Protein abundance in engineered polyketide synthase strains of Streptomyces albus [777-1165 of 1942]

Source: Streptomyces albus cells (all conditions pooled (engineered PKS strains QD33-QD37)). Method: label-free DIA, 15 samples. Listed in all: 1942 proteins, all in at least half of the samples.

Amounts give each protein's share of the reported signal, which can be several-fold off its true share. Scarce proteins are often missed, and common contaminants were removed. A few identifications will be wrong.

777. SSHG_05355 – Malate synthase [D6AXR3] — 0.024%
778. SSHG_00021 – DNA alkylation repair enzyme [D6B3T0] — 0.024%
779. SSHG_05427 – Secreted protein [D6AYP6] — 0.024%
780. SSHG_00570 – Oxidoreductase [D6B8C8] — 0.024%
781. SSHG_04047 – Uncharacterized protein [D6B3K3] — 0.024%
782. SSHG_02998 – Cystathionine gamma-lyase [D6BBX1] — 0.024%
783. hpf – Ribosome hibernation promoting factor [D6B3J4] — 0.024%
784. SSHG_01468 – Xylulose kinase [D6AZ83] — 0.024%
785. pheS – Phenylalanine--tRNA ligase alpha subunit [D6B9I0] — 0.024%
786. thiE – Thiamine-phosphate synthase [D6AWV9] — 0.024%
787. SSHG_05490 – Uncharacterized protein [D6AYV9] — 0.024%
788. apeB – Probable M18 family aminopeptidase 2 [D6BAT2] — 0.024%
789. SSHG_00453 – Solute binding transport lipoprotein [D6B797] — 0.024%
790. SSHG_04193 – Amino acid ABC transporter ATP-binding protein [D6B4L1] — 0.024%
791. ychF – Ribosome-binding ATPase YchF [D6B2D0] — 0.024%
792. SSHG_01302 – Bifunctional glutamine synthetase adenylyltransferase/adenylyl-removing enzyme [D6AY11] — 0.024%
793. SSHG_01894 – MarR-family transcriptional regulator [D6B315] — 0.024%
794. SSHG_00448 – Oxidoreductase [D6B792] — 0.024%
795. SSHG_02520 – Aldehyde dehydrogenase [D6B7M4] — 0.024%
796. SSHG_00756 – Uncharacterized protein [D6BAC7] — 0.023%
797. hmgA – Homogentisate 1,2-dioxygenase [D6BAK5] — 0.023%
798. SSHG_02409 – Phage transcriptional regulator [D6B7B3] — 0.023%
799. SSHG_05337 – Polyketide hydroxylase [D6AXP5] — 0.023%
800. SSHG_03721 – Predicted protein [D6B1I9] — 0.023%
801. SSHG_04390 – Uncharacterized protein [D6B6N0] — 0.023%
802. SSHG_00885 – Bifunctional cytidylate kinase/GTP-binding protein [D6BBG3] — 0.023%
803. SSHG_01834 – Secreted protein [D6B2H5] — 0.023%
804. hisH – Imidazole glycerol phosphate synthase subunit HisH [D6AWQ6] — 0.023%
805. alc – Probable allantoicase [D6B163] — 0.023%
806. SSHG_01919 – DeoR-family transcriptional regulator [D6B340] — 0.023%
807. SSHG_04155 – Uncharacterized protein [D6B4H3] — 0.023%
808. SSHG_00979 – LPXTG cell wall anchor domain-containing protein [D6AVM5] — 0.023%
809. SSHG_04732 – Aminotransferase class III [D6B947] — 0.023%
810. SSHG_01495 – Methyltransferase domain-containing protein [D6B022] — 0.023%
811. SSHG_00623 – Probable transcriptional regulatory protein SSHG_00623 [D6B991] — 0.023%
812. SSHG_01655 – Secreted protein [D6B186] — 0.023%
813. SSHG_01462 – Ferredoxin reductase [D6AZ77] — 0.023%
814. SSHG_05476 – Magnesium or manganese-dependent protein phosphatase [D6AYU5] — 0.023%
815. SSHG_05438 – Uncharacterized protein [D6AYQ7] — 0.023%
816. SSHG_02749 – Aminotransferase [D6B9R4] — 0.023%
817. SSHG_03980 – UDP-glucose 6-dehydrogenase [D6B3D6] — 0.023%
818. SSHG_05474 – ABC-transport system [D6AYU3] — 0.023%
819. SSHG_01045 – DUF1772 domain-containing protein [D6AVU1] — 0.023%
820. whiA – Putative sporulation transcription regulator WhiA [D6AVS0] — 0.023%
821. SSHG_02482 – ABC transporter ATP-binding protein [D6B7I6] — 0.023%
822. proA – Gamma-glutamyl phosphate reductase [D6B0B0] — 0.023%
823. glgB – 1,4-alpha-glucan branching enzyme GlgB [D6B7T2] — 0.023%
824. SSHG_04587 – Uncharacterized protein [D6B7Y8] — 0.022%
825. SSHG_05507 – Uncharacterized protein [D6AYX6] — 0.022%
826. SSHG_05735 – Dynein regulation protein LC7 [D6B125] — 0.022%
827. SSHG_01156 – Methyltransferase [D6AWV2] — 0.022%
828. SSHG_03451 – Predicted protein [D6AZB0] — 0.022%
829. SSHG_01428 [D6AZ43] — 0.022%
830. SSHG_01337 – Dehydrogenase [D6AY46] — 0.022%
831. SSHG_01048 – DNA-binding protein [D6AVU4] — 0.022%
832. xseB – Exodeoxyribonuclease 7 small subunit [D6B2D7] — 0.022%
833. SSHG_05838 – Dipeptidase [D6B240] — 0.022%
834. SSHG_04913 – DNA-binding protein [D6BB43] — 0.022%
835. SSHG_03630 – Cytochrome P450-family protein [D6B0J5] — 0.022%
836. SSHG_04669 – Histone-like DNA binding protein [D6B8Y4] — 0.022%
837. SSHG_04375 – Uncharacterized protein [D6B6L5] — 0.022%
838. SSHG_04040 – Uncharacterized protein [D6B3J6] — 0.022%
839. SSHG_01804 – Fumarate hydratase class I [D6B2E5] — 0.022%
840. SSHG_04578 – Oligopeptide/dipeptide ABC transporter [D6B7X9] — 0.022%
841. SSHG_02074 – Uncharacterized protein [D6B454] — 0.022%
842. SSHG_03281 – 2-hydroxyacid-family dehydrogenase [D6AXC4] — 0.022%
843. SSHG_03717 – Predicted protein [D6B1I5] — 0.022%
844. mca – Mycothiol S-conjugate amidase [D6B308] — 0.022%
845. SSHG_03961 – Lysine/ornithine decarboxylase [D6B2Y5] — 0.022%
846. SSHG_02903 – Secreted protein [D6BAX1] — 0.022%
847. cofD – 2-phospho-L-lactate transferase [D6B3G4] — 0.022%
848. SSHG_04842 – Glutamate transporter permease [D6BA63] — 0.022%
849. murE – UDP-N-acetylmuramoyl-L-alanyl-D-glutamate--2,6-diaminopimelate ligase [D6AWU4] — 0.022%
850. SSHG_04894 – Sugar-binding lipoprotein [D6BB24] — 0.022%
851. SSHG_03897 – Uncharacterized protein [D6B2S1] — 0.022%
852. SSHG_02462 – L-aspartate oxidase [D6B7G6] — 0.022%
853. SSHG_04344 – Cytochrome P450 hydroxylase [D6B5R8] — 0.021%
854. SSHG_01726 – Acyl-CoA dehydrogenase [D6B1F7] — 0.021%
855. leuC – 3-isopropylmalate dehydratase large subunit [D6B8Y1] — 0.021%
856. SSHG_02318 – Uncharacterized protein [D6B6B3] — 0.021%
857. SSHG_04605 – Oxidoreductase [D6B806] — 0.021%
858. SSHG_02233 – UPF0336 protein SSHG_02233 [D6B5B6] — 0.021%
859. SSHG_03861 – Glyoxalase [D6B2N5] — 0.021%
860. SSHG_01920 – Dihydrolipoamide dehydrogenase [D6B341] — 0.021%
861. SSHG_05159 – 3-ketoacyl-CoA thiolase/acetyl-CoA acetyltransferase [D6AWF4] — 0.021%
862. SSHG_03045 – Acyl-CoA synthetase [D6BC18] — 0.021%
863. SSHG_04033 – Initiation factor eIF-2B alpha subunit [D6B3I9] — 0.021%
864. SSHG_02075 – Isobutiryl CoA mutase, small subunit [D6B455] — 0.021%
865. SSHG_03364 – Transcriptional factor regulator [D6AYB9] — 0.021%
866. SSHG_03896 – Uncharacterized protein [D6B2S0] — 0.021%
867. lepA – Elongation factor 4 [D6B086] — 0.021%
868. SSHG_04487 – M protein [D6B6X7] — 0.021%
869. SSHG_00674 – Uncharacterized protein [D6B9E2] — 0.02%
870. SSHG_04162 – Uncharacterized protein [D6B4I0] — 0.02%
871. SSHG_02339 – Predicted protein [D6B6D4] — 0.02%
872. SSHG_03171 – PknB-group protein kinase [D6AWA6] — 0.02%
873. SSHG_03363 – Lipoprotein [D6AYB8] — 0.02%
874. SSHG_01152 – Regulatory protein [D6AWU8] — 0.02%
875. SSHG_01207 – Ubiquinol-cytochrome c reductase cytochrome b subunit [D6AX03] — 0.02%
876. SSHG_05836 – ATP/GTP-binding protein [D6B238] — 0.02%
877. SSHG_02610 – Secreted protein [D6B8M5] — 0.02%
878. SSHG_02036 – Alkyl hydroperoxide reductase AhpD [D6B416] — 0.02%
879. SSHG_04262 – DNA-3-methyladenine glycosylase I [D6B5I6] — 0.02%
880. SSHG_02291 – NADH dehydrogenase subunit J [D6B686] — 0.02%
881. rnc – Ribonuclease 3 [D6B900] — 0.02%
882. SSHG_00745 – ATP/GTP-binding protein [D6BAB6] — 0.02%
883. SSHG_04708 – Signal peptidase I [D6B923] — 0.02%
884. SSHG_00932 – Histidine phosphatase family protein [D6BBL0] — 0.02%
885. SSHG_04931 – Response regulator [D6BB61] — 0.02%
886. SSHG_03199 – Ion-transporting ATPase [D6AX42] — 0.02%
887. SSHG_01065 – Formate dehydrogenase [D6AVW1] — 0.02%
888. SSHG_01792 – Polyphosphate glucokinase [D6B2D3] — 0.02%
889. SSHG_04251 – N-succinyldiaminopimelate aminotransferase [D6B5H5] — 0.02%
890. SSHG_04683 – DUF177 domain-containing protein [D6B8Z8] — 0.02%
891. SSHG_05706 – Transcriptional regulator [D6B0Z6] — 0.019%
892. SSHG_01259 – Hydrolase [D6AXW8] — 0.019%
893. SSHG_02614 – Transcriptional regulatory protein [D6B8M9] — 0.019%
894. SSHG_01018 – 6-phosphogluconolactonase [D6AVR4] — 0.019%
895. SSHG_00985 – Ectoine hydroxylase [D6AVN1] — 0.019%
896. SSHG_01735 – Predicted protein [D6B1G6] — 0.019%
897. SSHG_01865 – D-amino acid deaminase [D6B2K6] — 0.019%
898. pckG – Phosphoenolpyruvate carboxykinase [D6B2L2] — 0.019%
899. SSHG_01682 – Uncharacterized protein [D6B1B3] — 0.019%
900. SSHG_05190 – 3-hydroxyacyl-CoA dehydrogenase [D6AWI5] — 0.019%, detected in 13 of 15
901. murD – UDP-N-acetylmuramoylalanine--D-glutamate ligase [D6AWU1] — 0.019%
902. SSHG_03524 – Trehalose 6-phosphate phosphatase [D6AZI3] — 0.019%
903. SSHG_02492 – Tyrocidine synthetase 2 [D6B7J6] — 0.019%
904. SSHG_03966 – Anti-sigma factor antagonist [D6B2Z0] — 0.019%
905. SSHG_01209 – Cytochrome C heme-binding subunit [D6AX05] — 0.019%
906. hemE – Uroporphyrinogen decarboxylase [D6AWF9] — 0.019%
907. SSHG_02890 – E1-alpha branched-chain alpha keto acid dehydrogenase [D6BAV8] — 0.019%
908. SSHG_01411 – Thiol-specific antioxidant protein [D6AZ26] — 0.019%
909. SSHG_00738 – Siderophore-interacting protein [D6BAA9] — 0.019%
910. SSHG_00826 – MaoC domain-containing protein dehydratase [D6BAJ7] — 0.019%, detected in 14 of 15
911. greA – Transcription elongation factor GreA [D6B310] — 0.019%
912. SSHG_02317 – LamG jellyroll domain-containing protein [D6B6B2] — 0.019%
913. SSHG_04259 – Uncharacterized protein [D6B5I3] — 0.019%
914. rpsR – 30S ribosomal protein S18 [D6BBU2] — 0.019%
915. SSHG_03372 – tRNA/rRNA methyltransferase [D6AYC7] — 0.019%
916. SSHG_00900 – Glycosyl hydrolase [D6BBH8] — 0.019%
917. SSHG_00773 – Two-component system response regulator [D6BAE4] — 0.019%
918. SSHG_03290 – GntR-family transcriptional regulator [D6AXD3] — 0.019%
919. SSHG_05887 – 1-phosphofructokinase [D6B289] — 0.019%
920. panC – Pantothenate synthetase [D6B7G7] — 0.019%
921. SSHG_05148 – ROK-family transcriptional regulator [D6AWE3] — 0.018%
922. SSHG_01068 – Branched chain amino acid transport permease [D6AVW4] — 0.018%
923. SSHG_01469 – Secreted protein [D6AZ84] — 0.018%
924. SSHG_01421 – Oxidoreductase [D6AZ36] — 0.018%
925. SSHG_04705 – UPF0109 protein SSHG_04705 [D6B920] — 0.018%
926. SSHG_02488 – Nonribosomal peptide synthetase [D6B7J2] — 0.018%
927. SSHG_03877 – Uncharacterized protein [D6B2Q1] — 0.018%
928. SSHG_00998 – Uncharacterized protein [D6AVP4] — 0.018%
929. hisG – ATP phosphoribosyltransferase [D6B8A1] — 0.018%
930. SSHG_01329 – TetR-family transcriptional regulator [D6AY38] — 0.018%
931. SSHG_02341 – Cell division FtsK/SpoIIIE [D6B6D6] — 0.018%
932. SSHG_02232 – Uncharacterized protein [D6B5B5] — 0.018%
933. C0Q91_27210 – DUF742 domain-containing protein [D6BAB7] — 0.018%
934. SSHG_04850 – Predicted protein [D6BA71] — 0.018%
935. SSHG_03354 – Predicted protein [D6AYA9] — 0.018%
936. rimP – Ribosome maturation factor RimP [D6B9Y9] — 0.018%
937. SSHG_02464 – Uncharacterized protein [D6B7G8] — 0.018%
938. murA – UDP-N-acetylglucosamine 1-carboxyvinyltransferase [D6B3P3] — 0.018%
939. SSHG_05115 – Cytochrome P450 monooxygenase [D6BCF2] — 0.018%
940. SSHG_03124 – Oxidoreductase [D6AW59] — 0.018%
941. SSHG_04646 – YceI family protein [D6B8W1] — 0.018%
942. SSHG_04978 – Stress response protein [D6BBA8] — 0.018%
943. SSHG_01749 – Monooxigenase [D6B1I0] — 0.018%
944. SSHG_02001 – Succinate dehydrogenase iron-sulfur subunit [D6B3C2] — 0.018%
945. SSHG_03398 – GntR-family regulatory protein [D6AYF3] — 0.018%
946. SSHG_00286 – Succinate dehydrogenase flavoprotein subunit [D6B616] — 0.018%
947. SSHG_01908 – Enoyl-CoA hydratase [D6B329] — 0.018%
948. SSHG_03047 – Periplasmic sensor hybrid histidine kinase [D6BC20] — 0.018%
949. SSHG_04097 – Dehydrogenase [D6B3Q3] — 0.018%
950. SSHG_01240 – Pyruvate dehydrogenase E1 component [D6AXU9] — 0.018%
951. SSHG_00616 – Adenine phosphoribosyltransferase [D6B984] — 0.018%
952. SSHG_00813 – Acyl-CoA dehydrogenase [D6BAI4] — 0.018%
953. SSHG_04359 – Diacylglycerol kinase [D6B5T3] — 0.017%
954. SSHG_03333 – Predicted protein [D6AY88] — 0.017%
955. SSHG_02478 – Succinate-semialdehyde dehydrogenase [D6B7I2] — 0.017%
956. SSHG_03131 – TetR-family transcriptional regulator [D6AW66] — 0.017%
957. SSHG_04738 – Adenosine deaminase [D6B953] — 0.017%
958. SSHG_02295 – NADH-quinone oxidoreductase subunit F [D6B690] — 0.017%
959. SSHG_03509 – Flavin-dependent reductase [D6AZG8] — 0.017%
960. purQ – Phosphoribosylformylglycinamidine synthase subunit PurQ [D6AW35] — 0.017%
961. SSHG_05165 – Flavoprotein oxidoreductase [D6AWG0] — 0.017%
962. SSHG_03246 – Uncharacterized protein [D6AX89] — 0.017%
963. rsfS – Ribosomal silencing factor RsfS [D6B0A2] — 0.017%
964. SSHG_02376 – Unk1 protein [D6B6H1] — 0.017%
965. SSHG_00136 – Dehydrogenase [D6B4V5] — 0.017%
966. SSHG_02687 – Uncharacterized protein [D6B9K2] — 0.017%
967. SSHG_00029 – Monooxygenase FAD-binding [D6B3T8] — 0.017%
968. hemL – Glutamate-1-semialdehyde 2,1-aminomutase [D6B6G8] — 0.017%
969. SSHG_02100 – Two-component system response regulator [D6B480] — 0.017%
970. SSHG_01737 – Predicted protein [D6B1G8] — 0.017%
971. SSHG_02319 – SAF domain-containing protein [D6B6B4] — 0.017%
972. SSHG_01424 – Beta-lactamase [D6AZ39] — 0.017%
973. SSHG_04152 – dITP/XTP pyrophosphatase [D6B4H0] — 0.017%
974. SSHG_03898 – Lantibiotic dehydratase domain-containing protein [D6B2S2] — 0.017%
975. SSHG_03458 – Anti-sigma factor antagonist [D6AZB7] — 0.017%
976. SSHG_00135 – Acyl-CoA dehydrogenase [D6B4V4] — 0.017%
977. SSHG_01855 – Uncharacterized protein [D6B2J6] — 0.017%
978. SSHG_04589 – Short chain dehydrogenase [D6B7Z0] — 0.017%
979. SSHG_04742 – Polyamine ABC transporter ATP-binding protein [D6B957] — 0.017%
980. SSHG_05442 – Inositol monophosphatase [D6AYR1] — 0.017%
981. SSHG_04145 – Cysteine synthase [D6B4G3] — 0.017%
982. SSHG_01324 – Uncharacterized protein [D6AY33] — 0.017%
983. SSHG_03098 – Lsr2-like protein [D6AW33] — 0.017%
984. lipB – Octanoyltransferase [D6AXV9] — 0.017%
985. SSHG_02495 – Predicted protein [D6B7J9] — 0.017%
986. SSHG_02521 – DNA-binding protein [D6B7M5] — 0.017%
987. SSHG_01574 – Phosphoglycerate mutase [D6B0A1] — 0.016%
988. SSHG_04039 – Two-component system response regulator [D6B3J5] — 0.016%
989. SSHG_04689 – Predicted protein [D6B904] — 0.016%
990. SSHG_03114 – ATP-dependent RNA helicase [D6AW49] — 0.016%
991. SSHG_03006 – Uncharacterized protein [D6BBX9] — 0.016%
992. SSHG_03185 – Epoxide hydrolase [D6AWC0] — 0.016%
993. SSHG_05208 – Sulfate adenylyltransferase subunit 1 [D6AWK3] — 0.016%
994. nuoI – NADH-quinone oxidoreductase subunit I [D6B687] — 0.016%
995. SSHG_01263 – Phospholipase [D6AXX2] — 0.016%
996. SSHG_05433 – Uncharacterized protein [D6AYQ2] — 0.016%
997. SSHG_00077 [D6B3Y6] — 0.016%
998. SSHG_03953 – Uncharacterized protein [D6B2X7] — 0.016%
999. SSHG_03528 – Uncharacterized protein [D6AZI7] — 0.016%
1000. SSHG_00990 – Aldehyde dehydrogenase [D6AVN6] — 0.016%
1001. SSHG_03007 – Serine/threonine protein phosphatase [D6BBY0] — 0.016%
1002. SSHG_00361 – Glutathione-dependent reductase [D6B705] — 0.016%
1003. trpS – Tryptophan--tRNA ligase [D6B404] — 0.016%
1004. SSHG_00577 – PASTA domain-containing protein [D6B8D5] — 0.016%
1005. SSHG_02871 – Uncharacterized protein [D6BAT9] — 0.016%
1006. SSHG_01318 – NADPH-dependent F420 reductase [D6AY27] — 0.016%
1007. SSHG_00646 – Predicted protein [D6B9B4] — 0.016%
1008. SSHG_04977 – Oxidoreductase [D6BBA7] — 0.016%
1009. SSHG_02082 – Uncharacterized protein [D6B462] — 0.016%
1010. SSHG_02288 – NADH dehydrogenase subunit M [D6B683] — 0.016%
1011. SSHG_04566 – Uncharacterized protein [D6B7W7] — 0.016%
1012. SSHG_04331 – Fructose-1,6-bisphosphatase [D6B5Q5] — 0.016%
1013. SSHG_02030 – Predicted protein [D6B410] — 0.016%
1014. SSHG_01437 – Organic hydroperoxide resistance protein [D6AZ52] — 0.016%
1015. efp – Elongation factor P [D6B8F3] — 0.016%
1016. SSHG_01127 – PknB-group protein kinase [D6AWS3] — 0.015%, detected in 14 of 15
1017. SSHG_04760 – Extracellular solute-binding protein family 5 [D6B9Y1] — 0.015%
1018. coaE – Dephospho-CoA kinase [D6AVV3] — 0.015%
1019. SSHG_02745 – Predicted protein [D6B9R0] — 0.015%
1020. SSHG_00328 – Two-component system response regulator [D6B658] — 0.015%
1021. msrA – Peptide methionine sulfoxide reductase MsrA [D6B4Z3] — 0.015%
1022. SSHG_04911 – Hydroxylase [D6BB41] — 0.015%
1023. uvrC – UvrABC system protein C [D6AVS3] — 0.015%
1024. SSHG_05359 – IclR-family transcriptional regulator [D6AXR7] — 0.015%
1025. SSHG_00401 – ROK-family transcriptional regulator [D6B745] — 0.015%
1026. SSHG_01588 – Phosphatidylglycerophosphate synthase [D6B0B5] — 0.015%
1027. SSHG_02303 – Acetyltransferase [D6B698] — 0.015%
1028. SSHG_01219 – Large membrane protein [D6AX15] — 0.015%
1029. SSHG_02694 – Pit accessory protein [D6B9K9] — 0.015%
1030. SSHG_05579 – von Willebrand factor [D6AZW0] — 0.015%
1031. coaX – Type III pantothenate kinase [D6B7G4] — 0.015%
1032. SSHG_03820 – Exodeoxyribonuclease [D6B1T8] — 0.015%
1033. SSHG_02480 – MbtH domain-containing protein [D6B7I4] — 0.015%
1034. gatC – Aspartyl/glutamyl-tRNA(Asn/Gln) amidotransferase subunit C [D6B7Z4] — 0.015%
1035. SSHG_01184 – DUF5304 domain-containing protein [D6AWY0] — 0.015%
1036. SSHG_04789 – Protease [D6BA10] — 0.015%
1037. SSHG_04473 – Cobalamin adenosyltransferase [D6B6W3] — 0.015%
1038. SSHG_05220 – Acyl-CoA dehydrogenase [D6AWL5] — 0.015%
1039. SSHG_00429 – Uncharacterized protein [D6B773] — 0.015%
1040. SSHG_05805 – Uncharacterized protein [D6B207] — 0.015%
1041. SSHG_04497 – Transcriptional regulator [D6B7P8] — 0.015%
1042. SSHG_02275 – Predicted protein [D6B670] — 0.015%
1043. SSHG_05266 – Oxidoreductase subunit [D6AXH4] — 0.015%
1044. SSHG_05666 – Membrane protein [D6B0V6] — 0.015%
1045. SSHG_02237 – NAD(P)-dependent oxidoreductase [D6B5C0] — 0.015%
1046. SSHG_05193 – Uncharacterized protein [D6AWI8] — 0.015%
1047. SSHG_04826 – ATP-dependent DNA helicase [D6BA47] — 0.015%
1048. SSHG_04197 – DUF3830 domain-containing protein [D6B4L5] — 0.014%
1049. SSHG_04864 [D6BA85] — 0.014%
1050. egtD – Histidine N-alpha-methyltransferase [D6B610] — 0.014%
1051. SSHG_01274 – Arginine/ornithine transport system ATPase [D6AXY3] — 0.014%
1052. SSHG_00439 – Methyltransferase type 12 [D6B783] — 0.014%
1053. SSHG_03799 – Purine nucleoside phosphorylase [D6B1R7] — 0.014%
1054. SSHG_03859 – MarR-family regulator [D6B2N3] — 0.014%
1055. rpsT – 30S ribosomal protein S20 [D6B087] — 0.014%
1056. SSHG_01818 – Alkyl hydroperoxide reductase [D6B2F9] — 0.014%
1057. map – Methionine aminopeptidase [D6B567] — 0.014%
1058. SSHG_05111 – Roadblock/LC7 family protein [D6BCE8] — 0.014%
1059. SSHG_05178 – Transferase [D6AWH3] — 0.014%
1060. SSHG_05461 – Glycerate kinase [D6AYT0] — 0.014%
1061. SSHG_01686 – Predicted protein [D6B1B7] — 0.014%
1062. SSHG_02096 – Uncharacterized protein [D6B476] — 0.014%
1063. SSHG_01797 – Malonic semialdehyde reductase [D6B2D8] — 0.014%
1064. SSHG_01121 – Uncharacterized protein [D6AWR7] — 0.014%
1065. SSHG_01151 – Carbonic anhydrase [D6AWU7] — 0.014%
1066. SSHG_01032 – Zn-dependent hydrolase [D6AVS8] — 0.014%
1067. SSHG_04934 – Potassium transporter [D6BB64] — 0.014%
1068. SSHG_01172 – Bacterioferritin [D6AWW8] — 0.014%
1069. SSHG_01736 – Predicted protein [D6B1G7] — 0.014%
1070. SSHG_05739 – ATP-dependent helicase [D6B129] — 0.014%
1071. SSHG_02562 [D6B8H7] — 0.014%
1072. SSHG_00842 – Uncharacterized protein [D6BAL3] — 0.014%
1073. SSHG_02053 – Uncharacterized protein [D6B433] — 0.014%
1074. SSHG_02119 – PknB-group protein kinase [D6B499] — 0.014%
1075. def – Peptide deformylase [D6B5R6] — 0.014%
1076. SSHG_03711 – Uncharacterized protein [D6B0S6] — 0.014%
1077. SSHG_04318 – Uncharacterized protein [D6B5P2] — 0.014%
1078. SSHG_03884 – Predicted protein [D6B2Q8] — 0.014%
1079. SSHG_02364 – Decarboxylase [D6B6F9] — 0.014%
1080. SSHG_02365 – Cardiolipin synthase N-terminal domain-containing protein [D6B6G0] — 0.014%
1081. add – Adenosine deaminase [D6B364] — 0.014%
1082. SSHG_00320 – ABC transporter ATP-binding protein [D6B650] — 0.014%
1083. SSHG_05107 – Ornithine carbamoyltransferase [D6BCE4] — 0.014%
1084. SSHG_00730 – Ethanolamine transporter [D6BAA1] — 0.013%
1085. SSHG_00644 – Aminotransferase [D6B9B2] — 0.013%
1086. SSHG_00943 – Amidohydrolase [D6BBM1] — 0.013%
1087. SSHG_00383 – Regulatory protein [D6B727] — 0.013%
1088. dxr – 1-deoxy-D-xylulose 5-phosphate reductoisomerase [D6B9X6] — 0.013%
1089. SSHG_00460 – Amidase [D6B7A4] — 0.013%
1090. SSHG_01082 – Cold shock protein [D6AVX8] — 0.013%
1091. SSHG_00770 – tRNA (adenine(58)-N(1))-methyltransferase TrmI [D6BAE1] — 0.013%
1092. SSHG_04293 – Hydrolase [D6B5L7] — 0.013%
1093. SSHG_03856 – UDP-glucose 4-epimerase [D6B2N0] — 0.013%
1094. SSHG_04887 – DNA topoisomerase (ATP-hydrolyzing) [D6BB17] — 0.013%
1095. SSHG_04058 – Integral membrane transporter [D6B3L4] — 0.013%
1096. carB – Carbamoyl-phosphate synthase large chain [D6B8E6] — 0.013%
1097. SSHG_00402 – GntR-family transcriptional regulator [D6B746] — 0.013%
1098. SSHG_01321 – Heme oxygenase [D6AY30] — 0.013%
1099. SSHG_00737 – 5'-3' exonuclease [D6BAA8] — 0.013%
1100. SSHG_05347 – Class II aldolase/adducin domain-containing protein [D6AXQ5] — 0.013%
1101. SSHG_00567 – Transcriptional regulator [D6B8C5] — 0.013%
1102. rpmI – 50S ribosomal protein L35 [D6B9I5] — 0.013%
1103. mqnE – Aminodeoxyfutalosine synthase [D6B6F4] — 0.013%
1104. pyrC – Dihydroorotase [D6B8E8] — 0.013%
1105. SSHG_03808 – Molybdenum cofactor biosynthesis protein (Putative secreted protein) [D6B1S6] — 0.013%
1106. SSHG_02109 – Uncharacterized protein [D6B489] — 0.013%
1107. SSHG_02126 – Glycerol-3-phosphate dehydrogenase [D6B4A6] — 0.013%
1108. SSHG_02601 – UPF0678 fatty acid-binding protein-like protein SSHG_02601 [D6B8L6] — 0.013%
1109. SSHG_05192 – Glycogen debranching enzyme [D6AWI7] — 0.013%
1110. SSHG_03000 – Uncharacterized protein [D6BBX3] — 0.013%
1111. SSHG_03838 – Predicted protein [D6B1V6] — 0.013%
1112. mfd – Transcription-repair-coupling factor [D6B2T4] — 0.013%
1113. SSHG_03599 – Uncharacterized protein [D6B0G4] — 0.013%
1114. SSHG_03923 – Lipoprotein [D6B2U7] — 0.013%
1115. SSHG_04728 – Uncharacterized protein [D6B943] — 0.013%
1116. SSHG_03195 – Secreted protein [D6AX38] — 0.013%
1117. SSHG_04948 – Two-component system response regulator [D6BB78] — 0.013%
1118. SSHG_04069 – Cell division ATP-binding protein [D6B3M5] — 0.013%
1119. SSHG_05268 – Xanthine dehydrogenase [D6AXH6] — 0.013%
1120. SSHG_00995 – Uncharacterized protein [D6AVP1] — 0.013%
1121. SSHG_03263 – Peptidase S9 [D6AXA6] — 0.013%
1122. SSHG_01502 – Biotin carboxylase [D6B029] — 0.013%
1123. SSHG_01746 – Lipoprotein [D6B1H7] — 0.013%
1124. SSHG_04483 – ABC transporter ATP-binding subunit [D6B6X3] — 0.012%
1125. SSHG_02396 – Delta-aminolevulinic acid dehydratase [D6B6J1] — 0.012%
1126. SSHG_04488 – Methylmalonyl-CoA epimerase [D6B6X8] — 0.012%
1127. SSHG_03412 – Aminotransferase AlaT [D6AYG7] — 0.012%
1128. SSHG_05662 – Conventional protein tyrosine phosphatase [D6B0V2] — 0.012%
1129. SSHG_05839 – Hydrogenase [D6B241] — 0.012%
1130. SSHG_05669 – ATP/GTP-binding protein [D6B0V9] — 0.012%
1131. SSHG_02296 – ATP synthase subunit E [D6B691] — 0.012%
1132. SSHG_01499 – Uncharacterized protein [D6B026] — 0.012%
1133. nth – Endonuclease III [D6AX49] — 0.012%
1134. SSHG_05291 – 5-hydroxyisourate hydrolase [D6AXJ9] — 0.012%
1135. idi – Isopentenyl-diphosphate Delta-isomerase [D6B0T4] — 0.012%
1136. SSHG_05444 – Dehydrogenase [D6AYR3] — 0.012%
1137. SSHG_04291 – TetR-family transcriptional regulator [D6B5L5] — 0.012%
1138. SSHG_03723 – Cold-shock DNA-binding protein family [D6B1J1] — 0.012%
1139. SSHG_01845 – Uncharacterized protein [D6B2I6] — 0.012%
1140. lexA – LexA repressor [D6BA87] — 0.012%
1141. SSHG_02112 – Integral membrane protein [D6B492] — 0.012%
1142. SSHG_04740 – Aldehyde dehydrogenase [D6B955] — 0.012%
1143. SSHG_02080 – ATP-dependent DNA helicase [D6B460] — 0.012%
1144. cysS – Cysteine--tRNA ligase [D6AYC6] — 0.012%
1145. SSHG_01928 – Aldehyde dehydrogenase [D6B349] — 0.012%
1146. SSHG_02479 [D6B7I3] — 0.012%
1147. SSHG_00569 – Uncharacterized protein [D6B8C7] — 0.012%
1148. SSHG_04128 – 4-hydroxyphenylpyruvate dioxygenase [D6B4E6] — 0.012%
1149. SSHG_00009 – 3-keto-5-aminohexanoate cleavage protein [D6B3R8] — 0.012%
1150. SSHG_00608 – Recombination factor protein RarA [D6B976] — 0.012%
1151. SSHG_02176 – Uncharacterized protein [D6B559] — 0.012%
1152. SSHG_04035 – Two-component system histidine kinase [D6B3J1] — 0.012%
1153. SSHG_04777 – Riboflavin biosynthesis protein [D6B9Z8] — 0.012%
1154. SSHG_00316 – Nikkomycin biosynthesis protein SanR [D6B646] — 0.012%
1155. SSHG_00840 – Secreted hydrolase [D6BAL1] — 0.012%
1156. SSHG_01533 – Phosphate starvation-induced protein [D6B060] — 0.012%
1157. SSHG_04104 – Transcriptional regulator [D6B4C2] — 0.012%
1158. SSHG_03297 – Peptidyl-prolyl cis-trans isomerase [D6AXE0] — 0.012%
1159. orn – Oligoribonuclease [D6B299] — 0.012%
1160. SSHG_00786 – Mutase [D6BAF7] — 0.012%
1161. SSHG_04137 – Nicotinate phosphoribosyltransferase [D6B4F5] — 0.012%
1162. SSHG_03967 – Regulator protein containing histidine kinase domain [D6B2Z1] — 0.012%
1163. tatB – Sec-independent protein translocase protein TatB [D6B5J4] — 0.012%
1164. SSHG_03695 – Siderophore-interacting protein [D6B0R0] — 0.012%
1165. SSHG_00510 – Dynein regulation protein LC7 [D6B868] — 0.012%